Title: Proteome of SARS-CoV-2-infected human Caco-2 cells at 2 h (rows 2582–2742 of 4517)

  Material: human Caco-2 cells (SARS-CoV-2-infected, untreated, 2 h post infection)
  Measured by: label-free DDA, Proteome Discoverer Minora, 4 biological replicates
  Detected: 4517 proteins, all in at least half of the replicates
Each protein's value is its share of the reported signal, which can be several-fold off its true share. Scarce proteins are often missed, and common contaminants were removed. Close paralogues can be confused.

{"gene": "ANKRD40", "name": "Ankyrin repeat domain-containing protein 40", "abundance (ppm)": 27}
{"gene": "DLGAP5", "name": "Disks large-associated protein 5", "abundance (ppm)": 27}
{"gene": "TOR1AIP2", "name": "Torsin-1A-interacting protein 2", "abundance (ppm)": 27}
{"gene": "ABCB7", "name": "Iron-sulfur clusters transporter ABCB7, mitochondrial", "abundance (ppm)": 27}
{"gene": "ORC2", "name": "Origin recognition complex subunit 2", "abundance (ppm)": 27}
{"gene": "STRN", "name": "Striatin", "abundance (ppm)": 27}
{"gene": "MRPL48", "name": "Large ribosomal subunit protein mL48", "abundance (ppm)": 27}
{"gene": "MFGE8", "name": "Lactadherin", "abundance (ppm)": 27}
{"gene": "MRPS18B", "name": "Small ribosomal subunit protein mS40", "abundance (ppm)": 27}
{"gene": "ANAPC7", "name": "Anaphase-promoting complex subunit 7", "abundance (ppm)": 27}
{"gene": "MRPL30", "name": "Large ribosomal subunit protein uL30m", "abundance (ppm)": 27}
{"gene": "FASTKD5", "name": "FAST kinase domain-containing protein 5, mitochondrial", "abundance (ppm)": 27}
{"gene": "WASL", "name": "Actin nucleation-promoting factor WASL", "abundance (ppm)": 27}
{"gene": "ORC4", "name": "Origin recognition complex subunit 4", "abundance (ppm)": 27}
{"gene": "SLC16A1", "name": "Monocarboxylate transporter 1", "abundance (ppm)": 27}
{"gene": "C2orf72", "name": "Uncharacterized protein C2orf72", "abundance (ppm)": 27}
{"gene": "GEMIN4", "name": "Gem-associated protein 4", "abundance (ppm)": 27}
{"gene": "VASP", "name": "Vasodilator-stimulated phosphoprotein", "abundance (ppm)": 27}
{"gene": "UCK2", "name": "Uridine-cytidine kinase 2", "abundance (ppm)": 27}
{"gene": "CHCHD6", "name": "MICOS complex subunit MIC25", "abundance (ppm)": 27}
{"gene": "VTI1B", "name": "Vesicle transport through interaction with t-SNAREs homolog 1B", "abundance (ppm)": 27}
{"gene": "CWF19L1", "name": "CWF19-like protein 1", "abundance (ppm)": 27}
{"gene": "RBM26", "name": "RNA-binding protein 26", "abundance (ppm)": 26}
{"gene": "CHAF1A", "name": "Chromatin assembly factor 1 subunit A", "abundance (ppm)": 26}
{"gene": "RAP1B", "name": "Ras-related protein Rap-1b", "abundance (ppm)": 26}
{"gene": "PUDP", "name": "Pseudouridine-5'-phosphatase", "abundance (ppm)": 26}
{"gene": "GALNT2", "name": "Polypeptide N-acetylgalactosaminyltransferase 2", "abundance (ppm)": 26}
{"gene": "EPS8L1", "name": "Epidermal growth factor receptor kinase substrate 8-like protein 1", "abundance (ppm)": 26}
{"gene": "MORF4L1", "name": "Mortality factor 4-like protein 1", "abundance (ppm)": 26}
{"gene": "ABHD16A", "name": "Phosphatidylserine lipase ABHD16A", "abundance (ppm)": 26}
{"gene": "ARHGAP18", "name": "Rho GTPase-activating protein 18", "abundance (ppm)": 26}
{"gene": "SLC1A3", "name": "Excitatory amino acid transporter 1", "abundance (ppm)": 26}
{"gene": "TFB2M", "name": "Dimethyladenosine transferase 2, mitochondrial", "abundance (ppm)": 26}
{"gene": "TSNAX", "name": "Translin-associated protein X", "abundance (ppm)": 26}
{"gene": "NDC80", "name": "Kinetochore protein NDC80 homolog", "abundance (ppm)": 26}
{"gene": "UBE2O", "name": "(E3-independent) E2 ubiquitin-conjugating enzyme", "abundance (ppm)": 26}
{"gene": "MRPS15", "name": "Small ribosomal subunit protein uS15m", "abundance (ppm)": 26}
{"gene": "PTCD1", "name": "Pentatricopeptide repeat-containing protein 1, mitochondrial", "abundance (ppm)": 26}
{"gene": "ACSS1", "name": "Acetyl-coenzyme A synthetase 2-like, mitochondrial", "abundance (ppm)": 26}
{"gene": "UBAP2", "name": "Ubiquitin-associated protein 2", "abundance (ppm)": 26}
{"gene": "ARFGEF2", "name": "Brefeldin A-inhibited guanine nucleotide-exchange protein 2", "abundance (ppm)": 26}
{"gene": "NLE1", "name": "Notchless protein homolog 1", "abundance (ppm)": 26}
{"gene": "GSTT2B", "name": "Glutathione S-transferase theta-2B", "abundance (ppm)": 26}
{"gene": "NECTIN2", "name": "Nectin-2", "abundance (ppm)": 26}
{"gene": "ALG1", "name": "Chitobiosyldiphosphodolichol beta-mannosyltransferase", "abundance (ppm)": 26}
{"gene": "EP300", "name": "Histone acetyltransferase p300", "abundance (ppm)": 26}
{"gene": "LDLR", "name": "Low-density lipoprotein receptor", "abundance (ppm)": 26}
{"gene": "TRAF2", "name": "TNF receptor-associated factor 2", "abundance (ppm)": 26}
{"gene": "TRNT1", "name": "CCA tRNA nucleotidyltransferase 1, mitochondrial", "abundance (ppm)": 26}
{"gene": "TOP2B", "name": "DNA topoisomerase 2-beta", "abundance (ppm)": 26}
{"gene": "MPRIP", "name": "Myosin phosphatase Rho-interacting protein", "abundance (ppm)": 26}
{"gene": "MRM1", "name": "rRNA methyltransferase 1, mitochondrial", "abundance (ppm)": 26}
{"gene": "MRPS33", "name": "Small ribosomal subunit protein mS33", "abundance (ppm)": 26}
{"gene": "POLD2", "name": "DNA polymerase delta subunit 2", "abundance (ppm)": 26}
{"gene": "DCTD", "name": "Deoxycytidylate deaminase", "abundance (ppm)": 26}
{"gene": "LRSAM1", "name": "E3 ubiquitin-protein ligase LRSAM1", "abundance (ppm)": 26}
{"gene": "PDZD11", "name": "PDZ domain-containing protein 11", "abundance (ppm)": 26}
{"gene": "TTC9C", "name": "Tetratricopeptide repeat protein 9C", "abundance (ppm)": 26}
{"gene": "YTHDF1", "name": "YTH domain-containing family protein 1", "abundance (ppm)": 26}
{"gene": "SMAD5", "name": "Mothers against decapentaplegic homolog 5", "abundance (ppm)": 26}
{"gene": "MRPL10", "name": "Large ribosomal subunit protein uL10m", "abundance (ppm)": 26}
{"gene": "HNF4A", "name": "Hepatocyte nuclear factor 4-alpha", "abundance (ppm)": 26}
{"gene": "SMARCB1", "name": "SWI/SNF-related matrix-associated actin-dependent regulator of chromatin subfamily B member 1", "abundance (ppm)": 26}
{"gene": "MRPL58", "name": "Large ribosomal subunit protein mL62", "abundance (ppm)": 26}
{"gene": "CDK6", "name": "Cyclin-dependent kinase 6", "abundance (ppm)": 26}
{"gene": "OGT", "name": "UDP-N-acetylglucosamine--peptide N-acetylglucosaminyltransferase 110 kDa subunit", "abundance (ppm)": 26}
{"gene": "MRPS10", "name": "Small ribosomal subunit protein uS10m", "abundance (ppm)": 26}
{"gene": "MRPS24", "name": "Small ribosomal subunit protein uS3m", "abundance (ppm)": 25}
{"gene": "MED1", "name": "Mediator of RNA polymerase II transcription subunit 1", "abundance (ppm)": 25}
{"gene": "TJP3", "name": "Tight junction protein ZO-3", "abundance (ppm)": 25}
{"gene": "ACAD8", "name": "Isobutyryl-CoA dehydrogenase, mitochondrial", "abundance (ppm)": 25}
{"gene": "RBM34", "name": "RNA-binding protein 34", "abundance (ppm)": 25}
{"gene": "PHF5A", "name": "PHD finger-like domain-containing protein 5A", "abundance (ppm)": 25}
{"gene": "HLTF", "name": "Helicase-like transcription factor", "abundance (ppm)": 25}
{"gene": "OGFOD1", "name": "Prolyl 3-hydroxylase OGFOD1", "abundance (ppm)": 25}
{"gene": "KIAA2013", "name": "Uncharacterized protein KIAA2013", "abundance (ppm)": 25}
{"gene": "ARID1A", "name": "AT-rich interactive domain-containing protein 1A", "abundance (ppm)": 25}
{"gene": "TRMT61A", "name": "tRNA (adenine(58)-N(1))-methyltransferase catalytic subunit TRMT61A", "abundance (ppm)": 25}
{"gene": "DPYSL3", "name": "Dihydropyrimidinase-related protein 3", "abundance (ppm)": 25}
{"gene": "PARVA", "name": "Alpha-parvin", "abundance (ppm)": 25}
{"gene": "GTF2F1", "name": "General transcription factor IIF subunit 1", "abundance (ppm)": 25}
{"gene": "MTCH1", "name": "Mitochondrial carrier homolog 1", "abundance (ppm)": 25}
{"gene": "GATAD2B", "name": "Transcriptional repressor p66-beta", "abundance (ppm)": 25}
{"gene": "CHMP2B", "name": "Charged multivesicular body protein 2b", "abundance (ppm)": 25}
{"gene": "NUB1", "name": "NEDD8 ultimate buster 1", "abundance (ppm)": 25}
{"gene": "FOXRED1", "name": "FAD-dependent oxidoreductase domain-containing protein 1", "abundance (ppm)": 25}
{"gene": "PIGK", "name": "GPI-anchor transamidase", "abundance (ppm)": 25}
{"gene": "GUSB", "name": "Beta-glucuronidase", "abundance (ppm)": 25}
{"gene": "TSG101", "name": "Tumor susceptibility gene 101 protein", "abundance (ppm)": 25}
{"gene": "NAGA", "name": "Alpha-N-acetylgalactosaminidase", "abundance (ppm)": 25}
{"gene": "TENM3", "name": "Teneurin-3", "abundance (ppm)": 25}
{"gene": "SKP2", "name": "S-phase kinase-associated protein 2", "abundance (ppm)": 25}
{"gene": "IFT25", "name": "Intraflagellar transport protein 25 homolog", "abundance (ppm)": 25}
{"gene": "RETSAT", "name": "All-trans-retinol 13,14-reductase", "abundance (ppm)": 25}
{"gene": "S100A13", "name": "Protein S100-A13", "abundance (ppm)": 25}
{"gene": "RIOX2", "name": "Ribosomal oxygenase 2", "abundance (ppm)": 25}
{"gene": "RAB5B", "name": "Ras-related protein Rab-5B", "abundance (ppm)": 25}
{"gene": "YTHDC1", "name": "YTH domain-containing protein 1", "abundance (ppm)": 25}
{"gene": "RBFOX2", "name": "RNA binding protein fox-1 homolog 2", "abundance (ppm)": 25}
{"gene": "SLC39A7", "name": "Zinc transporter SLC39A7", "abundance (ppm)": 25}
{"gene": "GALNT6", "name": "Polypeptide N-acetylgalactosaminyltransferase 6", "abundance (ppm)": 25}
{"gene": "RRP8", "name": "Ribosomal RNA-processing protein 8", "abundance (ppm)": 24}
{"gene": "THOC1", "name": "THO complex subunit 1", "abundance (ppm)": 24}
{"gene": "FN3KRP", "name": "Ketosamine-3-kinase", "abundance (ppm)": 24}
{"gene": "GMPPB", "name": "Mannose-1-phosphate guanylyltransferase catalytic subunit beta", "abundance (ppm)": 24}
{"gene": "PLEK2", "name": "Pleckstrin-2", "abundance (ppm)": 24}
{"gene": "QSOX2", "name": "Sulfhydryl oxidase 2", "abundance (ppm)": 24}
{"gene": "COX15", "name": "Heme A synthase COX15", "abundance (ppm)": 24}
{"gene": "POLR1G", "name": "DNA-directed RNA polymerase I subunit RPA34", "abundance (ppm)": 24}
{"gene": "LPCAT3", "name": "Lysophospholipid acyltransferase 5", "abundance (ppm)": 24}
{"gene": "OSBPL8", "name": "Oxysterol-binding protein-related protein 8", "abundance (ppm)": 24}
{"gene": "NOL8", "name": "Nucleolar protein 8", "abundance (ppm)": 24}
{"gene": "PRIM1", "name": "DNA primase small subunit", "abundance (ppm)": 24}
{"gene": "MRPL23", "name": "Large ribosomal subunit protein uL23m", "abundance (ppm)": 24}
{"gene": "STX3", "name": "Syntaxin-3", "abundance (ppm)": 24}
{"gene": "SMAP1", "name": "Stromal membrane-associated protein 1", "abundance (ppm)": 24}
{"gene": "FAM107B", "name": "Protein FAM107B", "abundance (ppm)": 24}
{"gene": "CNNM3", "name": "Metal transporter CNNM3", "abundance (ppm)": 24}
{"gene": "EXOSC1", "name": "Exosome complex component CSL4", "abundance (ppm)": 24}
{"gene": "EPN2", "name": "Epsin-2", "abundance (ppm)": 24}
{"gene": "NDUFS7", "name": "NADH dehydrogenase [ubiquinone] iron-sulfur protein 7, mitochondrial", "abundance (ppm)": 24}
{"gene": "GYG1", "name": "Glycogenin-1", "abundance (ppm)": 24}
{"gene": "RAP2B", "name": "Ras-related protein Rap-2b", "abundance (ppm)": 24}
{"gene": "POLE", "name": "DNA polymerase epsilon catalytic subunit A", "abundance (ppm)": 24}
{"gene": "ERGIC2", "name": "Endoplasmic reticulum-Golgi intermediate compartment protein 2", "abundance (ppm)": 24}
{"gene": "COMMD8", "name": "COMM domain-containing protein 8", "abundance (ppm)": 24}
{"gene": "SCARB1", "name": "Scavenger receptor class B member 1", "abundance (ppm)": 24}
{"gene": "PHF6", "name": "PHD finger protein 6", "abundance (ppm)": 24}
{"gene": "RPL26L1", "name": "Ribosomal protein uL24-like", "abundance (ppm)": 24}
{"gene": "LDAH", "name": "Lipid droplet-associated hydrolase", "abundance (ppm)": 24}
{"gene": "SUGP2", "name": "SURP and G-patch domain-containing protein 2", "abundance (ppm)": 23}
{"gene": "PSME3IP1", "name": "PSME3-interacting protein", "abundance (ppm)": 23}
{"gene": "RNF113A", "name": "E3 ubiquitin-protein ligase RNF113A", "abundance (ppm)": 23}
{"gene": "OARD1", "name": "ADP-ribose glycohydrolase OARD1", "abundance (ppm)": 23}
{"gene": "YTHDF3", "name": "YTH domain-containing family protein 3", "abundance (ppm)": 23}
{"gene": "CDC27", "name": "Cell division cycle protein 27 homolog", "abundance (ppm)": 23}
{"gene": "PKP4", "name": "Plakophilin-4", "abundance (ppm)": 23}
{"gene": "NUDT2", "name": "Bis(5'-nucleosyl)-tetraphosphatase [asymmetrical]", "abundance (ppm)": 23}
{"gene": "GOLPH3", "name": "Golgi phosphoprotein 3", "abundance (ppm)": 23}
{"gene": "FARP1", "name": "FERM, ARHGEF and pleckstrin domain-containing protein 1", "abundance (ppm)": 23}
{"gene": "POLR2G", "name": "DNA-directed RNA polymerase II subunit RPB7", "abundance (ppm)": 23}
{"gene": "ISCU", "name": "Iron-sulfur cluster assembly enzyme ISCU", "abundance (ppm)": 23}
{"gene": "STK4", "name": "Serine/threonine-protein kinase 4", "abundance (ppm)": 23}
{"gene": "FTO", "name": "Alpha-ketoglutarate-dependent dioxygenase FTO", "abundance (ppm)": 23}
{"gene": "SMARCD1", "name": "SWI/SNF-related matrix-associated actin-dependent regulator of chromatin subfamily D member 1", "abundance (ppm)": 23}
{"gene": "DHRS7B", "name": "Dehydrogenase/reductase SDR family member 7B", "abundance (ppm)": 23}
{"gene": "CEP290", "name": "Centrosomal protein of 290 kDa", "abundance (ppm)": 23}
{"gene": "MRM3", "name": "rRNA methyltransferase 3, mitochondrial", "abundance (ppm)": 23}
{"gene": "KALRN", "name": "Kalirin", "abundance (ppm)": 23}
{"gene": "UHRF1", "name": "E3 ubiquitin-protein ligase UHRF1", "abundance (ppm)": 23}
{"gene": "PFKFB2", "name": "6-phosphofructo-2-kinase/fructose-2,6-bisphosphatase 2", "abundance (ppm)": 23}
{"gene": "RRAS2", "name": "Ras-related protein R-Ras2", "abundance (ppm)": 23}
{"gene": "NUBP2", "name": "Cytosolic Fe-S cluster assembly factor NUBP2", "abundance (ppm)": 23}
{"gene": "SCYL2", "name": "SCY1-like protein 2", "abundance (ppm)": 23}
{"gene": "IKBIP", "name": "Inhibitor of nuclear factor kappa-B kinase-interacting protein", "abundance (ppm)": 23}
{"gene": "PPP1R14B", "name": "Protein phosphatase 1 regulatory subunit 14B", "abundance (ppm)": 23}
{"gene": "ABHD12", "name": "Lysophosphatidylserine lipase ABHD12", "abundance (ppm)": 23}
{"gene": "PDLIM7", "name": "PDZ and LIM domain protein 7", "abundance (ppm)": 23}
{"gene": "GSTZ1", "name": "Maleylacetoacetate isomerase", "abundance (ppm)": 23}
{"gene": "ELP3", "name": "Elongator complex protein 3", "abundance (ppm)": 23}
{"gene": "POLR2L", "name": "DNA-directed RNA polymerases I, II, and III subunit RPABC5", "abundance (ppm)": 23}